# XP_003125491.1, cytochrome c1, heme protein, mitochondrial, Sus scrofa

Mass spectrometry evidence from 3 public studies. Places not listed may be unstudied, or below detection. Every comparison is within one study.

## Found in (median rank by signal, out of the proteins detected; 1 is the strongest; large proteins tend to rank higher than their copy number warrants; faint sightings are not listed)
• heart  #150 of 1300 (2 studies, 100 to 190)
• skeletal muscle (thigh)  #250 of 1700 (1 study)
• skeletal muscle  #270 of 1800 (2 studies, 170 to 380)
• biceps femoris muscle  #200 of 910 (1 study)
• skeletal muscle (upper arm)  #270 of 1600 (1 study)
• triceps brachii muscle  #270 of 950 (1 study)
• muscle satellite cells  #1200 of 2700 (1 study)

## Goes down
• DMD exon 52 deletion vs wild type, younger than 1 week [skeletal muscle of domestic pigs]: 2.2× (n=4)